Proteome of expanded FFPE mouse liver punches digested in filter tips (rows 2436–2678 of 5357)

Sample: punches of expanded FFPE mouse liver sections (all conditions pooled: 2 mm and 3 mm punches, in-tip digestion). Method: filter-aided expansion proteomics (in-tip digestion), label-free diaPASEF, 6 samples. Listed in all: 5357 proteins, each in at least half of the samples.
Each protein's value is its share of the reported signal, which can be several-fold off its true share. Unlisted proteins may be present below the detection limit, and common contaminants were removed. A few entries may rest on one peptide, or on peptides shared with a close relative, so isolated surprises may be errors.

DBH-like monooxygenase protein 1 (Moxd1): 46 ppm, detected in 5 of 6; Mitochondrial chaperone BCS1 (Bcs1l): 46 ppm; DNA topoisomerase 1 (Top1): 46 ppm; Small ribosomal subunit protein mS22 (Mrps22): 46 ppm; Pinin (Pnn): 46 ppm; FACT complex subunit SSRP1 (Ssrp1): 46 ppm; Dual specificity mitogen-activated protein kinase kinase 2 (Map2k2): 46 ppm; FYVE and coiled-coil domain-containing protein 1 (Fyco1): 46 ppm; RNA-binding protein with multiple splicing 2 (Rbpms2): 46 ppm; Dr1-associated corepressor (Drap1): 46 ppm, detected in 5 of 6; C4b-binding protein (C4bpa): 46 ppm; GTPase-activating protein and VPS9 domain-containing protein 1 (Gapvd1): 46 ppm; Translocator protein (Tspo): 46 ppm; Coiled-coil domain-containing protein 22 (Ccdc22): 46 ppm; Proteasome inhibitor PI31 subunit (Psmf1): 46 ppm; O-phosphoseryl-tRNA(Sec) selenium transferase (Sepsecs): 46 ppm; StAR-related lipid transfer protein 7, mitochondrial (Stard7): 46 ppm; N-acetylneuraminate-9-phosphate synthase (Nans): 46 ppm; Hexokinase-1 (Hk1): 46 ppm; Epimerase family protein SDR39U1 (Sdr39u1): 45 ppm; 5'-AMP-activated protein kinase catalytic subunit alpha-2 (Prkaa2): 45 ppm; Peflin (Pef1): 45 ppm; Probable cysteine--tRNA ligase, mitochondrial (Cars2): 45 ppm; Multiple inositol polyphosphate phosphatase 1 (Minpp1): 45 ppm; Integrin alpha-1 (Itga1): 45 ppm.
Peroxisomal membrane protein PEX13 (Pex13): 45 ppm; Apolipoprotein C-III (Apoc3): 45 ppm; Peroxisomal membrane protein 11B (Pex11b): 45 ppm; Activating signal cointegrator 1 complex subunit 3 (Ascc3): 45 ppm; Small nuclear ribonucleoprotein Sm D1 (Snrpd1): 45 ppm; Abl interactor 1 (Abi1): 45 ppm; Fibronectin type-III domain-containing protein 3A (Fndc3a): 45 ppm; Mitogen-activated protein kinase 3 (Mapk3): 45 ppm; Mitofusin-1 (Mfn1): 45 ppm; TLC domain-containing protein 4 (Tlcd4): 45 ppm; Gamma-soluble NSF attachment protein (Napg): 45 ppm; Serine/threonine-protein phosphatase 4 catalytic subunit (Ppp4c): 45 ppm; Angiotensinogen (Agt): 45 ppm; Legumain (Lgmn): 45 ppm; Mannose-binding protein A (Mbl1): 45 ppm; Ran GTPase-activating protein 1 (Rangap1): 45 ppm; Serine/threonine-protein phosphatase 2A 65 kDa regulatory subunit A beta isoform (Ppp2r1b): 45 ppm; Vacuolar protein-sorting-associated protein 25 (Vps25): 45 ppm; Fructose-bisphosphate aldolase C (Aldoc): 45 ppm; Prostamide/prostaglandin F synthase (Prxl2b): 45 ppm; High mobility group protein B2 (Hmgb2): 45 ppm; Rab3 GTPase-activating protein non-catalytic subunit (Rab3gap2): 45 ppm; UDP-N-acetylhexosamine pyrophosphorylase-like protein 1 (Uap1l1): 45 ppm; Guanine nucleotide-binding protein G(I)/G(S)/G(O) subunit gamma-12 (Gng12): 45 ppm, detected in 5 of 6; Protein-L-isoaspartate(D-aspartate) O-methyltransferase (Pcmt1): 45 ppm.
Lysophosphatidylserine lipase ABHD12 (Abhd12): 44 ppm; Nicotinamide N-methyltransferase (Nnmt): 44 ppm; E3 ubiquitin-protein ligase ZNF598 (Znf598): 44 ppm; Epidermal growth factor receptor kinase substrate 8-like protein 1 (Eps8l1): 44 ppm; E3 ubiquitin-protein ligase RNF149 (Rnf149): 44 ppm; Succinate dehydrogenase assembly factor 2, mitochondrial (Sdhaf2): 44 ppm; Protein disulfide isomerase Creld1 (Creld1): 44 ppm; Protein arginine N-methyltransferase 5 (Prmt5): 44 ppm; Ubiquitin-conjugating enzyme E2 K (Ube2k): 44 ppm; Hypoxanthine-guanine phosphoribosyltransferase (Hprt1): 44 ppm; Transmembrane emp24 domain-containing protein 2 (Tmed2): 44 ppm; Alpha-parvin (Parva): 44 ppm; Alpha-amylase 1 (Amy1): 44 ppm; ATPase WRNIP1 (Wrnip1): 44 ppm; Metal cation symporter ZIP14 (Slc39a14): 44 ppm; Myosin-14 (Myh14): 44 ppm; Molybdopterin synthase catalytic subunit (Mocs2): 44 ppm; Stromal membrane-associated protein 1 (Smap1): 44 ppm; Interferon-induced helicase C domain-containing protein 1 (Ifih1): 44 ppm; Selenide, water dikinase 1 (Sephs1): 44 ppm; Dimethylaniline monooxygenase [N-oxide-forming] 4 (Fmo4): 44 ppm; Small ribosomal subunit protein uS7m (Mrps7): 44 ppm; Zinc finger and BTB domain-containing protein 20 (Zbtb20): 44 ppm; Mitochondrial import receptor subunit TOM40 homolog (Tomm40): 44 ppm; Nucleotide exchange factor SIL1 (Sil1): 44 ppm.
Sodium- and chloride-dependent betaine transporter (Slc6a12): 44 ppm; Collagen alpha-1(XIV) chain (Col14a1): 44 ppm; Galectin-3 (Lgals3): 44 ppm; HBS1-like protein (Hbs1l): 44 ppm; Mitochondrial inner membrane m-AAA protease component paraplegin (Spg7): 44 ppm; Lysosomal acid glucosylceramidase (Gba1): 44 ppm; Ribose-phosphate pyrophosphokinase 2 (Prps2): 44 ppm; Glutathione S-transferase 3, mitochondrial (Mgst3): 44 ppm; Mitochondrial pyruvate carrier 1 (Mpc1): 44 ppm; Dehydrogenase/reductase SDR family member 6 (Bdh2): 44 ppm; Twinfilin-2 (Twf2): 44 ppm; Serine/threonine-protein kinase TAO3 (Taok3): 44 ppm; Ribosomal L1 domain-containing protein 1 (Rsl1d1): 44 ppm; Immunoglobulin J chain (Jchain): 43 ppm; Laminin subunit gamma-1 (Lamc1): 43 ppm; E3 ubiquitin-protein ligase RNF114 (Rnf114): 43 ppm; Store-operated calcium entry-associated regulatory factor (Saraf): 43 ppm; Cytochrome P450 4F3 (Cyp4f3): 43 ppm; Inositol 1,4,5-trisphosphate-gated calcium channel ITPR2 (Itpr2): 43 ppm; Lysoplasmalogenase TMEM86B (Tmem86b): 43 ppm; Luc7-like protein 3 (Luc7l3): 43 ppm; HCLS1-associated protein X-1 (Hax1): 43 ppm; Tubulin-specific chaperone A (Tbca): 43 ppm; Syntaxin-binding protein 3 (Stxbp3): 43 ppm; Sialate O-acetylesterase (Siae): 43 ppm.
Alpha-mannosidase 2C1 (Man2c1): 43 ppm; Pleckstrin homology domain-containing family A member 7 (Plekha7): 43 ppm; Probable gluconokinase (Idnk): 43 ppm; Thiamine-triphosphatase (Thtpa): 43 ppm; Conserved oligomeric Golgi complex subunit 2 (Cog2): 43 ppm; Casein kinase I isoform alpha (Csnk1a1): 43 ppm; GDP-D-glucose phosphorylase 1 (Gdpgp1): 43 ppm; Tapasin-related protein (Tapbpl): 43 ppm; Replication factor C subunit 2 (Rfc2): 43 ppm; Serine/arginine-rich splicing factor 6 (Srsf6): 43 ppm; ATP-dependent RNA helicase DHX58 (Dhx58): 43 ppm; Brefeldin A-inhibited guanine nucleotide-exchange protein 2 (Arfgef2): 43 ppm; Tumor protein D54 (Tpd52l2): 43 ppm; Interferon-inducible double-stranded RNA-dependent protein kinase activator A (Prkra): 43 ppm; Septin-4 (Septin4): 43 ppm; Phosphatidylinositol 4-kinase type 2-alpha (Pi4k2a): 43 ppm; Erbin (Erbin): 43 ppm; Zinc finger ZZ-type and EF-hand domain-containing protein 1 (Zzef1): 43 ppm; ADP-ribosylation factor GTPase-activating protein 1 (Arfgap1): 43 ppm; Serine protease hepsin (Hpn): 43 ppm; General transcription factor II-I (Gtf2i): 43 ppm; Protein Noxp20 (Fam114a1): 43 ppm; Prostaglandin E synthase 2 (Ptges2): 43 ppm; Beta-hexosaminidase subunit beta (Hexb): 43 ppm; Dedicator of cytokinesis protein 7 (Dock7): 42 ppm.
Nuclear ubiquitous casein and cyclin-dependent kinase substrate 1 (Nucks1): 42 ppm; E3 ubiquitin-protein ligase MARCHF5 (Marchf5): 42 ppm; FERM, ARHGEF and pleckstrin domain-containing protein 1 (Farp1): 42 ppm; Toll-interacting protein (Tollip): 42 ppm; Zinc phosphodiesterase ELAC protein 2 (Elac2): 42 ppm; Iron-sulfur cluster assembly enzyme ISCU (Iscu): 42 ppm; La-related protein 7 (Larp7): 42 ppm; 1-phosphatidylinositol 4,5-bisphosphate phosphodiesterase beta-3 (Plcb3): 42 ppm; Tropomodulin-3 (Tmod3): 42 ppm; Flotillin-2 (Flot2): 42 ppm; Polyadenylate-binding protein 2 (Pabpn1): 42 ppm; Thioredoxin reductase-like selenoprotein T (Selenot): 42 ppm; Iron-sulfur cluster assembly factor IBA57, mitochondrial (Iba57): 42 ppm; Annexin A3 (Anxa3): 42 ppm; Scavenger receptor cysteine-rich type 1 protein M130 (Cd163): 42 ppm; Phosphatidylinositol 4-kinase alpha (Pi4ka): 42 ppm; Pyroglutamyl-peptidase 1 (Pgpep1): 42 ppm; Coagulation factor XI (F11): 42 ppm; Methionine aminopeptidase 1D, mitochondrial (Metap1d): 42 ppm; Histone-lysine N-methyltransferase EZH2 (Ezh2): 42 ppm; Glia maturation factor beta (Gmfb): 42 ppm, detected in 4 of 6; Calmin (Clmn): 42 ppm; Chitinase-like protein 3 (Chil3): 42 ppm; Histidine--tRNA ligase, mitochondrial (Hars2): 42 ppm; Actin-related protein 2/3 complex subunit 5 (Arpc5): 42 ppm.
Small ribosomal subunit protein uS15m (Mrps15): 42 ppm; GTPase HRas (Hras): 42 ppm; Pescadillo homolog (Pes1): 42 ppm; Cleavage and polyadenylation specificity factor subunit 5 (Nudt21): 42 ppm; Diphosphomevalonate decarboxylase (Mvd): 41 ppm; Endophilin-A2 (Sh3gl1): 41 ppm; Rho-related GTP-binding protein RhoU (Rhou): 41 ppm, detected in 4 of 6; BUB3-interacting and GLEBS motif-containing protein ZNF207 (Znf207): 41 ppm; UBX domain-containing protein 7 (Ubxn7): 41 ppm; Mitochondrial potassium channel ATP-binding subunit (Abcb8): 41 ppm; Protein phosphatase 1F (Ppm1f): 41 ppm; Translation initiation factor eIF2B subunit beta (Eif2b2): 41 ppm; Lipoyl amidotransferase LIPT1, mitochondrial (Lipt1): 41 ppm; DnaJ homolog subfamily B member 1 (Dnajb1): 41 ppm; Golgi-associated PDZ and coiled-coil motif-containing protein (Gopc): 41 ppm; Required for excision 1-B domain-containing protein (Rex1bd): 41 ppm; Vacuolar protein sorting-associated protein 51 homolog (Vps51): 41 ppm; Serine/arginine-rich splicing factor 9 (Srsf9): 41 ppm; CUGBP Elav-like family member 1 (Celf1): 41 ppm; Lathosterol oxidase (Sc5d): 41 ppm; Long-chain fatty acid transport protein 4 (Slc27a4): 41 ppm; Tubulin alpha-3 chain (Tuba3a): 41 ppm, detected in 4 of 6; Ras-related protein Rab-35 (Rab35): 41 ppm; Phosphatidylglycerophosphatase and protein-tyrosine phosphatase 1 (Ptpmt1): 41 ppm; V-type proton ATPase 116 kDa subunit a 1 (Atp6v0a1): 41 ppm.
Phosphoribosyl pyrophosphate synthase-associated protein 2 (Prpsap2): 41 ppm; Transcription elongation factor SPT6 (Supt6h): 41 ppm; Malonyl-CoA-acyl carrier protein transacylase, mitochondrial (Mcat): 41 ppm; Large ribosomal subunit protein uL14m (Mrpl14): 41 ppm; Golgi apparatus protein 1 (Glg1): 41 ppm; Calcium-independent phospholipase A2-gamma (Pnpla8): 41 ppm; Alsin (Als2): 41 ppm; LEM domain-containing protein 2 (Lemd2): 41 ppm; 2-hydroxyacyl-CoA lyase 2 (Ilvbl): 40 ppm; E3 ubiquitin-protein ligase MIB1 (Mib1): 40 ppm; Protein lin-7 homolog A (Lin7a): 40 ppm; CCHC-type zinc finger nucleic acid binding protein (Cnbp): 40 ppm; Exocyst complex component 8 (Exoc8): 40 ppm; NudC domain-containing protein 2 (Nudcd2): 40 ppm; NADH dehydrogenase [ubiquinone] 1 alpha subcomplex subunit 11 (Ndufa11): 40 ppm; Conserved oligomeric Golgi complex subunit 5 (Cog5): 40 ppm; ADP/ATP translocase 1 (Slc25a4): 40 ppm; Ubiquitin carboxyl-terminal hydrolase 24 (Usp24): 40 ppm; Non-receptor tyrosine-protein kinase TYK2 (Tyk2): 40 ppm; FK506-binding protein 15 (Fkbp15): 40 ppm; PRKC apoptosis WT1 regulator protein (Pawr): 40 ppm, detected in 3 of 6; Splicing regulator ARVCF (Arvcf): 40 ppm; Small ribosomal subunit protein mS26 (Mrps26): 40 ppm; Large ribosomal subunit protein mL44 (Mrpl44): 40 ppm; AP-3 complex subunit mu-1 (Ap3m1): 40 ppm.
Metalloreductase STEAP3 (Steap3): 40 ppm; Group XIIB secretory phospholipase A2-like protein (Pla2g12b): 40 ppm; Putative phospholipase B-like 2 (Plbd2): 40 ppm; Mitochondrial import receptor subunit TOM34 (Tomm34): 40 ppm; Acyl-protein thioesterase 2 (Lypla2): 40 ppm; DAZ-associated protein 1 (Dazap1): 40 ppm; Haptoglobin (Hp): 40 ppm; Spliceosome associated factor 3, U4/U6 recycling protein (Sart3): 40 ppm; Protein canopy homolog 3 (Cnpy3): 40 ppm; Eukaryotic translation initiation factor 2 subunit 3, Y-linked (Eif2s3y): 40 ppm; Rho-associated protein kinase 1 (Rock1): 40 ppm; N-acetyltransferase 8F1 (Nat8f1): 40 ppm; Golgi resident protein GCP60 (Acbd3): 40 ppm; Ran-binding protein 10 (Ranbp10): 40 ppm; Ectonucleotide pyrophosphatase/phosphodiesterase family member 1 (Enpp1): 40 ppm; Protein RCC2 (Rcc2): 40 ppm; Large ribosomal subunit protein mL64 (Gadd45gip1): 40 ppm; 5'-AMP-activated protein kinase catalytic subunit alpha-1 (Prkaa1): 40 ppm; Exosome complex component RRP46 (Exosc5): 40 ppm; Nck-associated protein 5-like (Nckap5l): 40 ppm; Roundabout homolog 4 (Robo4): 40 ppm; Procollagen galactosyltransferase 1 (Colgalt1): 40 ppm; Cell cycle and apoptosis regulator protein 2 (Ccar2): 40 ppm; Cleavage and polyadenylation specificity factor subunit 1 (Cpsf1): 40 ppm; Band 4.1-like protein 5 (Epb41l5): 40 ppm.
MIF4G domain-containing protein (Mif4gd): 40 ppm; Serine protease HTRA2, mitochondrial (Htra2): 39 ppm; Cullin-5 (Cul5): 39 ppm; SWI/SNF-related matrix-associated actin-dependent regulator of chromatin subfamily A member 5 (Smarca5): 39 ppm; Fatty acid desaturase 6 (Fads6): 39 ppm; Small ribosomal subunit protein uS2m (Mrps2): 39 ppm; Large ribosomal subunit protein mL62 (Mrpl58): 39 ppm, detected in 5 of 6; mRNA export factor (Rae1): 39 ppm; MMS19 nucleotide excision repair protein homolog (Mms19): 39 ppm; RNA cytidine acetyltransferase (Nat10): 39 ppm; COMM domain-containing protein 3 (Commd3): 39 ppm; Bone marrow stromal antigen 2 (Bst2): 39 ppm; Glycerophosphocholine phosphodiesterase GPCPD1 (Gpcpd1): 39 ppm; Interleukin enhancer-binding factor 2 (Ilf2): 39 ppm; 5-phosphohydroxy-L-lysine phospho-lyase (Phykpl): 39 ppm; Mitochondrial inner membrane protein OXA1L (Oxa1l): 39 ppm; Exocyst complex component 2 (Exoc2): 39 ppm; Transmembrane anterior posterior transformation protein 1 (Tapt1): 39 ppm.